## Fam111a – Serine protease FAM111A in Mus musculus

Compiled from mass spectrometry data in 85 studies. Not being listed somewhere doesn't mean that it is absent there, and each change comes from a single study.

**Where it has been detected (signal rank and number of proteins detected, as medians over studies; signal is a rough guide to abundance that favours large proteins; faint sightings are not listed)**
• B cells — no. 1400 of 7500 (1 study)
• J774A.1 cells — no. 1300 of 5900 (1 study)
• E0771 cells — no. 1700 of 6000 (1 study)
• MutuDC cells — no. 1900 of 6400 (1 study)
• immortalized bone marrow-derived macrophages — no. 1800 of 5100 (1 study)
• lymph node T cells — no. 2100 of 7000 (1 study)
• blood progenitor cells — no. 2700 of 8300 (1 study)
• ML-1 cells — no. 2600 of 7000 (1 study)
• Hoxb8-FL cells — no. 1700 of 2600 (1 study)
• fibroblasts — no. 2300 of 4800 (1 study)
• LLC cells — no. 2600 of 5500 (1 study)
• pre-B cells — no. 2000 of 3100 (1 study)
• bone marrow-derived macrophages — no. 3000 of 6300 (3 studies, 1500 to 3900)
• BMA3.1A7 cells — no. 2800 of 5500 (1 study)
• activated CD4+ T cells — no. 2700 of 4800 (1 study)
• muscle stem cells — no. 3200 of 6900 (1 study)
• CD8+ T cells — no. 3400 of 7000 (6 studies, 1600 to 4300)
• BV-2 cells — no. 3200 of 6200 (3 studies, 3200 to 4800)
• colon epithelial cells — no. 2800 of 4700 (1 study)
• T cells — no. 3600 of 7400 (1 study)
• embryonic fibroblasts — no. 3300 of 6500 (8 studies, middle half 2900 to 3900)
• NIH-3T3 cells — no. 3200 of 5700 (1 study)
• bone marrow monocytes — no. 2800 of 4200 (1 study)
• RAW264.7 cells — no. 3400 of 6200 (1 study)
• Pfa1 cells — no. 2800 of 4100 (1 study)
• Ba/F3 cells — no. 3300 of 5300 (2 studies)
• Th2 cells — no. 3800 of 7200 (2 studies, 3500 to 4100)
• MIN6 cells — no. 4200 of 8300 (1 study)
• IMG microglial cells — no. 4000 of 7700 (2 studies, 2700 to 5300)
• Hoxb8 progenitor cells — no. 3300 of 4800 (1 study)
• cytotoxic T cells — no. 3800 of 6300 (2 studies, 3200 to 4500)
• embryonic stem cells — no. 3800 of 6100 (4 studies, 1400 to 4600)
• CD4+ T cells — no. 4200 of 7400 (2 studies, 4000 to 4500)
• bone marrow inflammatory monocytes — no. 4100 of 6700 (1 study)
• N9 microglia — no. 4200 of 6300 (1 study)
• hematopoietic progenitor cells — no. 4300 of 6600 (1 study)
• pluripotent stem cells — no. 4400 of 7000 (1 study)
• B16-F10 cells — no. 5000 of 7400 (1 study)
• spleen — no. 5700 of 8300 (2 studies, 5100 to 6200)

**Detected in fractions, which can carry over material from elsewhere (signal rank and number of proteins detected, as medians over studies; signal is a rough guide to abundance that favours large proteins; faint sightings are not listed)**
• embryonic fibroblasts, chromatin gradient fraction 4 — no. 230 of 1900 (1 study)

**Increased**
• activated vs naive — primary B cells from mouse lymph nodes — quantified only in Activated control (n=3)
• LPS and IL-4 (24 h) vs naive — CD19+ B cells sorted from lymph nodes of adult C57BL/6 mice — quantified only in LPS + IL-4 (n=3)
• anti-CD40 (40 h) vs naive — B cells purified from lymph nodes of adult C57BL/6 mice — quantified only in CD40 (n=3)
• anti-CD40 + IL-4 (40 h) vs naive — B cells purified from lymph nodes of adult C57BL/6 mice — quantified only in CD40 + IL-4 (n=3)
• anti-IgM (40 h) vs naive — B cells purified from lymph nodes of adult C57BL/6 mice — quantified only in IgM (n=3)
• anti-IgM + anti-CD40 (40 h) vs naive — B cells purified from lymph nodes of adult C57BL/6 mice — quantified only in IgM + CD40 (n=3); this study has 2 more such comparisons
• Acly shRNA knockdown vs control — mouse C3H10T1/2 cells — 2.1-fold (n=3)
• late G1 (high phospho-Rb) vs G0/early G1 (low phospho-Rb) — activated OT-1 CD8 T cells expanded in culture from mouse lymph nodes, fixed and sorted by cell cycle phase — 6-fold (n=3)
• S phase vs late G1 phase — activated OT-1 CD8 T cells expanded in culture from mouse lymph nodes, fixed and sorted by cell cycle phase — 1.9-fold (n=3)
• G2 and M phase vs late G1 phase — activated OT-1 CD8 T cells expanded in culture from mouse lymph nodes, fixed and sorted by cell cycle phase — 1.8-fold (n=3)
• CYLD-deficient vs wild-type, day 4 of reprogramming — mouse embryonic fibroblasts and early iPSC colonies during reprogramming with Yamanaka factors — 2-fold (n=3)
• Clpp knockout vs control, both with non-targeting siRNA — immortalized mouse embryonic fibroblasts — 1.9-fold (n=3)
• Clpp knockout plus Lonp1 knockdown vs control — immortalized mouse embryonic fibroblasts — 1.5-fold (n=3)
• 24 h of epiblast-like cell induction vs untreated — mouse embryonic stem cells (E14TG2a) differentiated towards epiblast-like cells — 3.5-fold (n=4)
• 48 h of epiblast-like cell induction vs untreated — mouse embryonic stem cells (E14TG2a) differentiated towards epiblast-like cells — 3.7-fold (n=4)
• 72 h of epiblast-like cell induction vs untreated — mouse embryonic stem cells (E14TG2a) differentiated towards epiblast-like cells — 1.6-fold (n=4)
• osmotic stress (sucrose 450 mosm/L, 24 h) vs control medium, both mock transfected — mouse embryonic fibroblast (MEF) cells — 1.8-fold (n=5)
• G2 and M phase vs G1 phase — mouse NIH3T3 fibroblasts, fixed and sorted by cell cycle phase — quantified only in 3T3 G2M (n=4)

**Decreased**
• Eif4a1 knockout vs wild type — splenic B cells from Cd23-cre mice activated for 24 h on CD40L-expressing feeder cells with IL-4 — 13-fold (n=3)
• Myc knockout vs control — splenic follicular B cells from mice, sorted and activated in culture with anti-IgM and IL-4 for 24 h — 3.3-fold (n=3)
• rapamycin vs no rapamycin, both with anti-IgM + anti-CD40 + IL-4 — primary B cells from mouse lymph nodes, activated in culture — 15-fold (n=3)
• TLR9 ligand added vs none, in wild-type B cells stimulated with anti-IgM and anti-CD40 — splenic CD23+ B cells from mice, purified and stimulated in vitro — 2.2-fold (n=4)
• TLR9 ligand added vs none, in Rock1 knockout B cells stimulated with anti-IgM and anti-CD40 — splenic CD23+ B cells from mice, purified and stimulated in vitro — 2.5-fold (n=4)
• quizartinib (24 h) vs untreated — mouse Ba/F3 cells expressing FLT3-ITD with the insertion in the juxtamembrane domain — quantified only in JMD untreated (n=4)
• midostaurin (100 nM, 24 h) vs untreated — subcellular fractions of mouse Ba/F3 cells expressing FLT3-ITD in the juxtamembrane domain — 4.6-fold (n=4)
• C. rodentium-attached vs non-attached cells, wild-type infection at 6 dpi — EpCAM+ colonic epithelial cells sorted from distal colon of C57BL/6 mice — 3.3-fold (n=3)
• C. rodentium-attached vs non-attached cells, CRM12 infection at 6 dpi — EpCAM+ colonic epithelial cells sorted from distal colon of C57BL/6 mice — 2-fold (n=3)
• day 3 vs day 0 of reprogramming, CYLD-deficient — mouse embryonic fibroblasts and early iPSC colonies during reprogramming with Yamanaka factors — 1.8-fold (n=3)
• 200 nM halofuginone (5 h) vs untreated, in eIF2α A/A cells — mouse embryonic fibroblasts with non-phosphorylatable eIF2α (S51A, A/A) — 1.5-fold (n=2)
• Ctu1 knockout vs control, both with 50 nM rapamycin — mouse EPP2 pancreatic cancer cells with doxycycline-induced Cas9 — 1.8-fold (n=5)
• Elp3 knockout vs control, both with 50 nM rapamycin — mouse EPP2 pancreatic cancer cells with doxycycline-induced Cas9 — 1.8-fold (n=5)
• LPS (6 h) vs untreated — immortalized mouse macrophages (wild type) — 2-fold (n=3)
• Mycobacterium tuberculosis infection (MOI 5, 24 h) vs uninfected — J774.2 mouse macrophage cells — 3.1-fold (n=3)
• Neisseria OMVs (50 µg/mL, 24 h) vs PBS — mouse macrophages in culture — 73-fold (n=3)
• LPS (100 ng/ml, 24 h) vs untrained — macrophages differentiated in culture from mouse Hoxb8 progenitors with M-CSF — quantified only in untrained (n=4)
• IL-4 vs untreated — cultured primary mouse mast cells — 1.6-fold (n=4)
• IgE and IL-4 vs untreated — cultured primary mouse mast cells — 1.8-fold (n=4)
• IL-4 and IL-33 vs untreated — cultured primary mouse mast cells — 2.1-fold (n=4)
• IgE, IL-4 and IL-33 vs untreated — cultured primary mouse mast cells — 2.9-fold (n=4)
• CpG vs mock — MutuDC dendritic cell line from mouse — 2.6-fold (n=3)
• day 3 vs day 1 after plating, wild-type Erk1 — NIH3T3 mouse fibroblast stable clones expressing human Erk1 — 2.8-fold (n=3)
• IFN-γ and LPS (24 h) vs untreated — mouse RAW264.7 macrophage cell line — 3-fold (n=3, technical repeats)
• Psmb7 knockout vs ROSA control knockout, untreated — RAW264.7-Dox-Cas9 mouse macrophage cells with Cas9 induced by doxycycline — 1.6-fold (n=3)
• LPS vs untreated, in ROSA control knockout cells — RAW264.7-Dox-Cas9 mouse macrophage cells with Cas9 induced by doxycycline — 1.7-fold (n=3)
• 4 weeks vs 1 week of age — spleen of C57BL/6J mice — 2.5-fold (n=10)
• 8 weeks vs 4 weeks of age — spleen of C57BL/6J mice — 1.6-fold (n=10)
• fluvastatin pre-treatment vs none, both LPS + IL-4 in cholesterol-free medium — splenic B cells from adult C57BL/6J mice — 5.4-fold (n=4)
• IL-1β and IL-23 (psoriatic) vs IL-7 alone (homeostatic) — in vitro-expanded IL-17-producing γδ T cells from mouse lymph nodes — 1.5-fold (n=12)

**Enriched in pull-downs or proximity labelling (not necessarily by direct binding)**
• EdU pulse vs DMSO control, harvested immediately — streptavidin pull-downs of EdU-labelled DNA-bound proteins from murine polyomavirus-infected C57 mouse embryonic fibroblasts — 86-fold (n=5)
• Biotin-pd7SK pull-down vs scrambled Biotin-scr control — streptavidin pull-downs with biotinylated RNA oligonucleotides from lysate of mouse NSC-34 cells — quantified only in 7SK pull-down (n=3)

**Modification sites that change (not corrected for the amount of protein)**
• S59 phosphorylation (Q9D2L9): Ybx1 shRNA knockdown vs non-targeting shRNA — mouse Ba/F3 pro-B cells expressing JAK2 V617F — 1.7-fold lower (n=4)
• S59 phosphorylation (Q9D2L9): full-length Fgfr2 overexpression vs GFP — mouse NMuMG mammary epithelial cells stably expressing the indicated construct — 1.5-fold lower (n=4)
• S59 phosphorylation (Q9D2L9): Fgfr2 lacking exon 18 overexpression vs GFP — mouse NMuMG mammary epithelial cells stably expressing the indicated construct — 2.3-fold lower (n=4)
• S59 phosphorylation (Q9D2L9): Fgfr2 lacking exon 18 vs full-length Fgfr2 — mouse NMuMG mammary epithelial cells stably expressing the indicated construct — 1.5-fold lower (n=4)
• S8 phosphorylation (Q9D2L9): EPO vs untreated, wild-type JAK2 — mouse Ba/F3 pro-B cells expressing JAK2 — 3.6-fold higher (n=4)
• S8 phosphorylation (Q9D2L9): ruxolitinib and EPO vs EPO alone, wild-type JAK2 — mouse Ba/F3 pro-B cells expressing JAK2 — 12-fold lower (n=4)